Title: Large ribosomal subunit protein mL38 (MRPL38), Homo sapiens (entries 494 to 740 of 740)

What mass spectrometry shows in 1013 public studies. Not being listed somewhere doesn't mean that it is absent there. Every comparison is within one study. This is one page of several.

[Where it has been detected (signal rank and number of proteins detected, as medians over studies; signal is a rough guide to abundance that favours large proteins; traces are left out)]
iPSC-derived retinal pigment epithelium — #3300 of 7600 (1 study)
liver — #2600 of 4800 (13 studies, middle half 2400 to 3200)
oral squamous cell carcinoma — #2600 of 4600 (1 study)
ovarian clear cell carcinoma cells — #3000 of 6100 (1 study)
monocyte-derived macrophages — #2900 of 5700 (6 studies, 1300 to 3700)
CD34+ bone marrow cells — #2400 of 4100 (1 study)
HFF-1 cells — #2800 of 5400 (3 studies, 2300 to 3200)
hESC-derived organoids — #3200 of 7200 (1 study)
retinal pigment epithelium — #3200 of 7100 (1 study)
exocrine pancreas parenchyma — #3000 of 5900 (1 study)
left ventricle — #2700 of 5000 (5 studies, 1900 to 3100)
iPSC-derived neuronal cells — #3400 of 7600 (1 study)
bronchial epithelial cells — #2600 of 4600 (2 studies, 2200 to 3000)
SW48 cells — #2300 of 3400 (1 study)
right atrial appendage — #2400 of 3900 (1 study)
bone marrow stromal stem cells — #2400 of 3700 (1 study)
LPS141 cells — #3200 of 6600 (1 study)
Flp-In 293 cells — #3400 of 7700 (1 study)
germinal vesicle oocytes — #3000 of 6000 (1 study)
LM2 cells — #3400 of 7400 (1 study)
activated CD4+ T cells — #2300 of 3400 (1 study)
N/TERT keratinocytes — #2700 of 4700 (1 study)
esophagus — #3000 of 5900 (2 studies, 2100 to 3900)
low-density neutrophils — #2200 of 3200 (1 study)
cultured adipocytes — #3100 of 6000 (1 study)
NALM-6 cells — #3600 of 8100 (1 study)
SK-OV-3 cells — #2800 of 4800 (3 studies, 1500 to 3000)
HGEK-16 gingival keratinocytes (Homo sapiens with Aggregatibacter aphrophilus with Aggregatibacter actinomycetemcomitans) — #2300 of 3300 (1 study)
C-28/I2 cells — #2500 of 3800 (1 study)
heart — #2600 of 4300 (2 studies, 2500 to 2800)
temporal cortex — #2900 of 5300 (1 study)
OKF6/TERT1 cells — #2600 of 4100 (1 study)
AC16 cells — #3200 of 6500 (2 studies, 3100 to 3300)
endothelial cells — #2600 of 4300 (1 study)
SCaBER cells — #3000 of 5400 (1 study)
Caki-1 cells — #2300 of 3400 (1 study)
naive T cells — #3000 of 5400 (1 study)
placenta barrier model — #3400 of 7000 (1 study)
ChiPS4 cells — #2500 of 3900 (1 study)
neurons — #3100 of 5800 (1 study)
double-positive cells — #3100 of 5800 (1 study)
pancreatic tumor — #3700 of 8200 (2 studies, 3500 to 3900)
metastatic pancreatic ductal adenocarcinoma tumor — #3400 of 7000 (1 study)
AsPC-1 cells — #2600 of 4000 (1 study)
intracellular in epithelial cells (Pseudomonas aeruginosa with Homo sapiens) — #2700 of 4200 (1 study)
KMS-34 cells — #2800 of 4700 (1 study)
cortical organoids — #3100 of 5500 (2 studies, 3000 to 3100)
prefrontal cortex — #3800 of 8500 (1 study)
bronchoalveolar lavage fluid — #2800 of 4600 (1 study)
aortic smooth muscle cells — #3000 of 5300 (1 study)
MRC-5 cells (Homo sapiens with Simian adenovirus Y25 with Severe acute respiratory syndrome coronavirus 2) — #3200 of 5900 (1 study)
RPTEC/TERT1 cells — #2700 of 4000 (1 study)
stem cell-derived cerebral organoids — #3200 of 5600 (1 study)
HaCaT cells (Homo sapiens with Human alphaherpesvirus 1) — #3200 of 5800 (1 study)
low-grade serous ovarian carcinoma cell lines — #3200 of 5500 (1 study)
blood platelets — #2800 of 4100 (1 study)
bronchial epithelial cells (Homo sapiens with Severe acute respiratory syndrome-related coronavirus) — #3200 of 5400 (1 study)
ERα-CALUX cells — #3000 of 4700 (1 study)
OVCAR-8 cells — #3400 of 6300 (2 studies, 3200 to 3700)
MRC-5 cells — #3300 of 5900 (1 study)
skin — #3000 of 4700 (1 study)
bronchial epithelial cells (Homo sapiens with Severe acute respiratory syndrome coronavirus 2) — #3200 of 5400 (1 study)
stem cell-derived islets — #3000 of 4700 (1 study)
ovarian carcinoma — #2900 of 4400 (1 study)
A-498 cells — #3800 of 7400 (1 study)
renal proximal tubular epithelial cells — #3900 of 7500 (1 study)
mesangial cells — #3700 of 6800 (1 study)
dental pulp stem cells — #3000 of 4400 (1 study)
2-cell embryo — #3500 of 6100 (1 study)
Huh7 xenograft tumor (Homo sapiens with Mus musculus) — #3000 of 4400 (1 study)
breast — #3700 of 6600 (2 studies)
renal proximal tubular epithelial cells (Homo sapiens with BK polyomavirus) — #3900 of 7500 (1 study)
brain organoids (Homo sapiens with Oropouche virus) — #3300 of 5200 (1 study)
intestinal epithelial cell monolayers — #3400 of 5500 (1 study)
HFFF-TERT fibroblasts (Homo sapiens with Human betaherpesvirus 5) — #4000 of 7800 (1 study)
hippocampus — #3400 of 5300 (1 study)
cerebral cortex — #3700 of 6200 (2 studies, 3600 to 3700)
white matter — #3900 of 6900 (1 study)
pancreatic stroma — #3500 of 5300 (1 study)
synovial membrane — #4000 of 7000 (1 study)
blastocyst — #3700 of 5800 (1 study)
perirhinal cortex — #3400 of 4900 (1 study)
U1 cells (Homo sapiens with Human immunodeficiency virus 1) — #3900 of 6400 (1 study)
urothelial cells — #4200 of 7500 (1 study)
urothelial cells (Homo sapiens with BK polyomavirus) — #4200 of 7500 (1 study)
tonsil — #3400 of 5000 (1 study)
peripheral blood mononuclear cells — #3900 of 6300 (3 studies, 3000 to 4100)
microglia — #4200 of 7200 (1 study)
AMO-1 cells — #3600 of 5300 (1 study)
TIG-3 cells — #4100 of 6700 (1 study)
hippocampal graft (Homo sapiens with Mus musculus) — #4400 of 7600 (1 study)
RCC4 cells — #4000 of 6300 (1 study)
articular chondrocytes — #4400 of 7200 (1 study)
HCCLM3 cells — #4000 of 5800 (1 study)
KBM-7 cells — #4600 of 7500 (1 study)
thoracic aorta — #4500 of 6800 (1 study)
fibroblasts (Homo sapiens with Murine respirovirus) — #4700 of 7300 (1 study)

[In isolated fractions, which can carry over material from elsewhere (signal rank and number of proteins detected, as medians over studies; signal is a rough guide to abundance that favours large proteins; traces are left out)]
HEK293T cells, mitoribosomes — #15 of 580 (1 study)
T47D cells, mitochondria — #66 of 2100 (1 study)
MDA-MB-231 cells, mitochondria — #100 of 2100 (1 study)
MCF-12F cells, mitochondria — #120 of 2100 (1 study)
mammary epithelial cells, ribosomes — #140 of 880 (1 study)
HCT116 cells, mitochondria — #200 of 1900 (2 studies, 130 to 270)
K562 cells, mitochondria — #280 of 3100 (1 study)
melanoma cells, 40S ribosomal subunits — #120 of 460 (1 study)
SH-SY5Y cells, mitochondria — #330 of 3000 (1 study)
HEK293T cells, mitochondria — #370 of 2800 (3 studies, 290 to 420)
HEK293 cells, mitochondria — #400 of 3100 (6 studies, 290 to 580)
HEK293 cells, polysome fractions 9-10 — #400 of 2900 (1 study)
U2OS cells, mitochondria-enriched membranes — #470 of 3900 (1 study)
U2OS cells, mitochondria — #360 of 2100 (1 study)
HEK293 cells, polysome fractions 11-20 — #380 of 2300 (1 study)
U2OS cells, mitochondrial membranes — #510 of 3600 (1 study)
K562 cells, mitochondria soluble fraction — #530 of 2200 (1 study)
MOLM-13 cells, mitochondria — #570 of 2100 (1 study)
induced pluripotent stem cells, mitochondria-enriched membranes — #720 of 3300 (1 study)
MDA-MB-231 cells, membranes — #900 of 4300 (1 study)
IMR-90 cells, soluble fraction — #1200 of 7100 (1 study)
fibroblasts, mitochondria-enriched membranes — #760 of 3100 (1 study)
HCT116 cells, nucleus — #950 of 4700 (1 study)
HEK293F cells, microsomes — #870 of 3500 (1 study)
IMR-90 cells, insoluble fraction — #1300 of 7300 (1 study)
PC-3 cells, membranes — #1000 of 4600 (1 study)
SK-N-AS cells, plasma membrane — #1100 of 4400 (1 study)
glioblastoma cells, mitochondria-associated membranes — #2000 of 7500 (1 study)
engineered vascular tissue, ECM-enriched extract (guanidine) — #2100 of 7800 (1 study)

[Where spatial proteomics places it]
mitochondrion — U2OS cells, Flp-In 293 cells, MRC-5 cells, fibroblasts, HFFF2 cells, liver, HEK293 cells, SGBS adipocytes, THP-1 cells, iNeurons, CFBE41o- cells, A549 cells

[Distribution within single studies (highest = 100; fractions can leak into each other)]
HT-29 cells 100, induced pluripotent stem cells 83, RKO cells 48
EBV B lymphoblastoid cells cell surface 100, RS4;11 cells cell surface 89, BEL-1 cells cell surface 68, BV-173 cells cell surface 37, down to TOM-1 cells cell surface 11
HL-60 cells 100, ME-1 cells 58, PLB-985 cells 53, SD-1 cells 53, down to Kasumi-1 cells 29
SU.86.86 cells 100, KYSE-270 cells 92, TT cells 80, COR-L24 cells 32
NUGC cells 100, HFE cells 50, MKN cells 43
CAL-33 cells 100, HEK293T cells 81, SK-N-AS cells 73, Jurkat cells 39
HepG2 cells 100, HLE cells 73, HuH-1 cells 73, PLC/PRF/5 cells 65, down to Hep3B cells 44
HPAC cells 100, AsPC-1 cells 8, MIA PaCa-2 cells 7, PANC-1 cells 6, down to Panc 10.05 cells 3
HepG2 cells 100, HuH-1 cells 73, HLE cells 73, PLC/PRF/5 cells 65, down to Hep3B cells 44
MCF10A cells 100, MDA-MB-231 cells 27, BT-549 cells 14
fractions of MDA-MB-231 cells: motile vesicles 100, blebbisomes 56, large extracellular vesicles 16, small extracellular vesicles 3

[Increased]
human 22Rv1 prostate cancer cells vs human RWPE-1 benign prostate epithelial cells; 22Rv1 prostate cancer cells vs benign RWPE-1 cells, both in MEM: 1.7× (n=3)
human A1847 ovarian cancer cells; dBET6-resistant vs parental: 1.6× (n=4)
primary human brain astrocytes cultured from healthy cortical tissue; HIV-1 and SARS-CoV-2 co-infection vs mock: 1.3× (n=3)
primary B cells isolated from human peripheral blood and cultured; EBV infection (7 days) vs uninfected: 1.3× (n=3)
human bone marrow-derived mesenchymal stromal cells expanded in culture; adipogenic differentiation (14 days) vs undifferentiated: 3.3× (n=5)
primary human brain microvascular endothelial cells; paraquat (100 µM, 24 h) vs untreated: 2× (n=3)
surgically resected breast tissue from patients with triple-negative breast cancer; triple-negative breast tumor vs matched adjacent non-tumor tissue: 2× (n=9)
primary chronic lymphocytic leukemia B cells from peripheral blood of patients, cultured ex vivo; 96 h after BCR stimulation vs before stimulation: 1.6× (n=6)
adipocytes differentiated in culture from stromal vascular fraction cells of human subcutaneous adipose tissue; rosiglitazone vs solvent control: 2.2× (n=7)
human HCCLM3 hepatocellular carcinoma cells; TGFB1 (10 ng/mL, 48 h) vs untreated: 1.6× (n=3)
human HCT116 colorectal cancer cells; BRG1 knockout after 8 months vs early time point: 1.3× (n=2)
human HEK293 cells; MFN2-FLAG re-expression vs MFN2 knockout: 1.5× (n=5)
human HMC3 microglial cells; narciclasine (24 h) vs DMSO: 1.7× (n=3)
human HMC3 microglial cells; Torin2 (24 h) vs DMSO: 1.7× (n=3)
human Huh7 hepatoma cells; MERS-CoV infection (24 h) vs mock: 1.3× (n=3)
human induced pluripotent stem cells 201B7 vs human dermal fibroblasts HDF1388 in culture; iPSC 201B7 vs parental dermal fibroblasts: 2× (n=3)
human NGN3-inducible iPSC-derived neurons (NGN3m line) differentiated in culture; day 5 vs day 3 of doxycycline-induced NGN3 differentiation: 1.5× (n=3)
human Ff-I01 iPSCs differentiated into hepatocyte-like cells in 2D culture; day 7 of differentiation vs day 0 iPSCs: 1.3× (n=3)
human Ff-I01 iPSCs differentiated into hepatocyte-like cells in 2D culture; day 17 of differentiation vs day 0 iPSCs: 1.6× (n=2)
liver tissue from patients with hepatocellular carcinoma; hepatocellular carcinoma tumor vs adjacent non-tumor tissue: 3× (n=124)
immune cell-depleted cell pellets (tumor, hepatocyte and stromal cells) from liver tissue of patients with hepatocellular carcinoma; hepatocellular carcinoma tumor vs adjacent non-tumorous liver: 1.8× (n=29)
human LNCaP prostate cancer cells grown as 3D organoids in matrix; apalutamide-resistant vs parental: 1.6× (n=4)
human LNCaP prostate cancer cells vs human RWPE-1 benign prostate epithelial cells; LNCaP prostate cancer cells vs benign RWPE-1 cells, both in MEM: 1.7× (n=3)
human MM.1S multiple myeloma cells; E14 (1 µM, 18 h) vs DMSO: 2× (n=4)
formalin-fixed paraffin-embedded pancreas tissue from people; pancreatoblastoma vs normal: 1.6× (n=9)
pancreatic cells differentiated in vitro from human embryonic stem cell line HUES8; day 59 duct-like organoids vs day 13 pancreatic progenitors: 1.4× (n=3)
human SW620 colorectal cancer cells; oxaliplatin vs untreated, both with OGT knockdown: 2.7× (n=3)
human SW620 colorectal adenocarcinoma cells vs human SW480 colorectal adenocarcinoma cells; SW620 vs SW480 cells: 1.4× (n=3)
PMA-differentiated human THP-1 macrophages; MVA infection (12 h) vs mock-infected (12 h): 1.7× (n=2)
PMA-differentiated human THP-1 macrophages; MVA infection with cytosine arabinoside (12 h) vs mock-infected (12 h): 1.6× (n=2)
human WaGa Merkel cell carcinoma cells; TA shRNA knockdown vs no knockdown, both with doxycycline for 9 days: 1.7× (n=3)

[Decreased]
human 22Rv1 prostate cancer cells; PeS-9 (4 µM, 48 h) vs DMSO vehicle: 1.9× (n=3)
differentiated polarized monolayers of human ARPE-19 cells; LPS (24 h) vs untreated: 2.2× (n=3)
human BT-549 breast cancer cells vs human MCF-10A breast epithelial cells; BT-549 triple-negative breast cancer cells vs non-tumorigenic MCF-10A cells: 7.2× (n=9)
cultured human cancer cells; IMT1 (24 h) vs untreated: 1.9× (n=5)
cultured human cancer cells; IMT1 (48 h) vs untreated: 2.9× (n=5)
cultured human cancer cells; IMT1 (96 h) vs untreated: 4.4× (n=5)
engineered cardiac microtissues from human embryonic stem cell-derived cardiomyocytes and fibroblasts; hESC-macrophage engraftment vs no macrophages, day 3: 1.6× (n=7)
human cerebral organoids derived from stem cells; day 25 vs day 0 of differentiation: 1.4× (n=4)
human cerebral organoids derived from stem cells; day 43 vs day 0 of differentiation: 1.7× (n=4)
human cerebral organoids derived from stem cells; day 70 vs day 0 of differentiation: 1.9× (n=4)
human cerebral organoids derived from stem cells; day 120 vs day 0 of differentiation: 1.9× (n=4)
10-week cortical organoids differentiated from human induced pluripotent stem cells vs human induced pluripotent stem cells (UCLiOO017-A-1 line); cortical organoids (IDMA medium) vs undifferentiated iPSCs: 1.6× (n=3)
human DU145 prostate cancer cells; GC7 vs untreated: 18× (n=3)
human EW-3 Ewing sarcoma cells with doxycycline-inducible EWSR1-ERG shRNA; doxycycline-induced EWSR1-ERG knockdown vs untreated: 1.8× (n=3)
human HCT116 colon cancer cells; 40 µM berberine vs DMSO control: 5.5× (n=3, technical repeats)
human HEK293 Flp-In T-REx cells; ATP5MG-tFT expression vs no fusion protein: 1.7× (n=4)
mitochondria isolated from human HEK293 cells; GTPBP8 knockout vs wild type: 1.8× (n=3)
human HEK293 cells; MFN2 knockout vs wild type: 1.7× (n=5)
human HEK293 cells; COX6B1 knockout vs wild type: 2.2× (n=3)
human HEK293 cells; ATP5F1B knockout vs wild type: 2.3× (n=3)
human HEK cells with inducible His-tagged SPG7; doxycycline-induced SPG7 E409Q vs uninduced (DMSO): 2.3× (n=5)
human HEK293T cells; chronic heat stress 39 °C for 4 days vs 37 °C, Hsp90α knockout: 1.8× (n=3)
human HEK293T cells; chronic heat stress 39 °C for 4 days vs 37 °C, Hsp90β knockout: 1.7× (n=3)
human HEK293T cells; 15 µM BI8626 (24 h) vs DMSO vehicle: 1.9× (n=4)
immature hepatocytes (day 16 of differentiation) derived from human embryonic stem cells; HNF4A DNA-binding domain deletion vs wild type, at day 16: 1.7× (n=4)
human HT-1080 fibrosarcoma cells; elesclomol with CuCl2 vs vehicle (DMSO): 1.4× (n=3)
proliferative early-passage human IMR90 lung fibroblasts; hydrogen peroxide (2 h, lysed 24 h later) vs untreated: 2.5× (n=3)
human iPSC-derived NGN2-induced glial-free excitatory neurons (igNeurons) differentiated from iPSCs; 9 days of differentiation vs undifferentiated iPSCs: 1.5× (n=3)
lysosomes isolated by Lyso-IP from human K562 CRISPRi cells (total lysosomal extract); MYLIP knockdown vs non-targeting control: 1.3× (n=3)
kidney organoids differentiated from human induced pluripotent stem cells; day 34 vs day 22 of differentiation: 1.8× (n=3)
human LNCaP prostate cancer cells; GC7 vs untreated: 3.7× (n=3)
human LUHMES cells differentiated towards neurons in culture; day 15 of differentiation vs day 0, wild type: 1.7× (n=3)
membrane proteins from human lung adenocarcinoma cell lines; CL1-5 cell line vs CL1-0 cell line: 2.3× (n=3)
human MCF-7 breast cancer cells FACS-sorted from 3D spheroids; co-culture with neural progenitor cells vs spheroids alone: 1.6× (n=4)
human MDA-MB-231 triple-negative breast cancer cells; TR-57 (150 nM, 48 h) vs DMSO vehicle: 4.2× (n=11)
human MDA-MB-231 breast cancer cells vs human MCF-10A breast epithelial cells; MDA-MB-231 triple-negative breast cancer cells vs non-tumorigenic MCF-10A cells: 3.8× (n=9)
human high-grade serous ovarian cancer cells; BCL2 inhibitor (72 h) vs DMSO: 3.3× (n=3)
human ReNcell neural stem cells differentiated into neurons; day 8 vs day 0 of neuronal induction, 2D culture: 1.3× (n=2)
in vitro differentiated human SGBS adipocytes; 10 µM TBBPA vs DMSO (8 days): 2.2× (n=4)
human SKOV3-IP1 ovarian cancer cells; 500 nM decitabine vs untreated: 1.8× (n=3)
sonicate fluid from arthroplasty components removed at revision surgery from people; periprosthetic joint infection vs non-infectious arthroplasty failure: 1.8× (n=24)
post-mortem middle temporal lobe grey matter from human donors; early-onset Alzheimer's disease vs age-matched cognitively unimpaired younger controls: 1.6× (n=11)
human U1 promonocytic cells latently infected with HIV-1; DON plus prostratin vs untreated: 1.3× (n=3)

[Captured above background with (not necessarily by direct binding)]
GFP pull-downs from chromatin-enriched fractions of human cells; GFP-ELOF1 pull-down vs GFP alone, untreated: quantified only in ELOF1 (n=4)
GFP pull-downs from chromatin-enriched fractions of human cells; mutant GFP-ELOF1 pull-down vs GFP alone, untreated: quantified only in ELOF1 mutant (n=4)
BioID streptavidin pull-downs of BirA*-ARGLU1 from human Flp-In T-REx 293 cells vs streptavidin pull-downs of BirA* control from human Flp-In T-REx 293 cells; BirA*-ARGLU1 pull-down vs BirA* alone, both vehicle-treated: 27× (n=2)
immunoprecipitates from cytoplasmic extracts of human HCT116 cells; hnRNP U immunoprecipitation vs control IgG: quantified only in hnRNP U IP (n=4)
immunoprecipitates from human HCT116 colon carcinoma cells; anti-p62 immunoprecipitation vs IgG control, tetrasomy 5 cells with bafilomycin A1: quantified only in 5/4 p62 BafA1 (n=4)
streptavidin pull-downs of biotin-labelled proteins from human HEK293 cells expressing mitochondrial matrix-targeted APEX2; MTS-APEX2 labelling pull-down vs negative control: quantified only in MTS-APEX2 (n=3)
antibody-guided proximity-labeling pull-downs from human HEK293T cells; anti-TOMM20 antibody vs control IgG: 22× (n=3)
anti-FLAG pull-downs from human HEK293T cells; NDUFAB1-FLAG pull-down vs wild-type control pull-down: 3× (n=3)
anti-FLAG pull-downs from mitochondria of human HEK293T Flp-In T-REx cells; GTPBP5::FLAG pull-down vs control HEK293T FLAG pull-down: 11× (n=2)
Strep-Tactin pull-downs from human HEK293T cell lysate; H1.2 pull-down vs empty beads: 33× (n=3)
Strep-tag pull-downs from human HEK293T cell lysate with recombinant H1.2 bait vs Strep-tag pull-downs from human HEK293T cell lysate with no bait protein; H1.2 pull-down vs beads only: 110× (n=3)
anti-FLAG pull-downs from human HEK293T cells; Flag-YTHDC1 pull-down vs empty vector pull-down: 7× (n=3)
anti-FLAG pull-downs from human HKE3 cells; FLAG-AXL pull-down vs empty vector pull-down: 2.6× (n=6)
anti-HA pull-downs from human Huh7.5 hepatoma cells; HA-tagged IGF2BP2 pull-down vs empty-vector control pull-down, mock-infected: quantified only in IGF2BP2 mock (n=5)
anti-HA pull-downs from human Huh7.5 hepatoma cells; HA-tagged IGF2BP2 pull-down vs empty-vector control pull-down, Zika virus-infected: quantified only in IGF2BP2 ZIKV (n=5)
RNA-binding protein pull-downs from human Jurkat T cells co-incubated with EVs from RBE cells; EV RNA-tagged pull-down vs control, 5 h co-incubation: quantified only in EV RNA 5 h (n=3)
streptavidin pull-downs with biotinylated monobodies from human K562 cell lysate; D-DAM21 pull-down vs L-DAM21 pull-down: quantified only in D-DAM21 (n=3)
anti-GFP pull-downs from human MCF-7 cells expressing doxycycline-induced GFP-tagged proteins; GFP-GABARAPL2 pull-down vs GFP-3xFLAG alone: quantified only in GABARAPL2 (n=4)
RIME pull-downs from human MCF7 cells; anti-ER pull-down vs rabbit IgG, both DMSO-treated: 3.1× (n=4)
RIME pull-downs from human MCF7 cells; anti-ER pull-down vs rabbit IgG, both Nutlin-treated: 4.8× (n=4)
anti-GFP pull-downs from human MDA-MB-231 cells expressing SRSF7-GFP vs anti-GFP pull-downs from human MDA-MB-231 cells expressing GFP; SRSF7-GFP pull-down vs GFP alone, both with DMSO-free untreated cells: 3.6× (n=4)
streptavidin pull-downs from human U2OS Flp-In T-REx cells expressing TurboID fusions, induced with tetracycline for 24 h; TurboID-Δ133p53β pull-down vs TurboID alone: 2× (n=3)

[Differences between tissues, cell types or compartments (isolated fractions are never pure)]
Homo sapiens CD4+ T cells; membrane/organelle fraction vs cytosol, resting cells: 2.9× higher (n=3)
laser-capture microdissected formalin-fixed lung tissue from humans; fibroblastic foci vs IPF alveoli: 2.2× lower (n=12)
Homo sapiens; HCT116 vs HCT15 cells, both with BSA vehicle: 1.6× higher (n=6)
Homo sapiens HEK293F cells; nuclear fraction vs cytoplasmic fraction: 2.6× higher (n=4)
human HEK293T cells expressing cleavable epitope-tagged REEP5; microsomes vs cell lysate: 1.7× lower (n=3)
Homo sapiens; HepG2 cells vs PH5CH hepatocytes: 2.1× higher (n=3)
extracellular vesicles from human MDA-MB-231 breast cancer cells; MoVes vs small EVs: 37× higher (n=3)
human neural stem cells; nucleus vs whole cell input: 1.6× lower (n=4)
Homo sapiens; ductal organoids vs exocrine tissue: 2.4× higher (n=2)
Homo sapiens; islets vs exocrine tissue, non-pregnant: 1.6× higher (n=6)
Homo sapiens; PC3 vs 22RV1 cells, both vehicle controls in full medium: 2.3× lower (n=2)
Homo sapiens; RKO cells vs iPSCs: 1.7× lower (n=3)
Homo sapiens; whole adipose tissue vs stromal vascular fraction: 3.4× higher (n=7)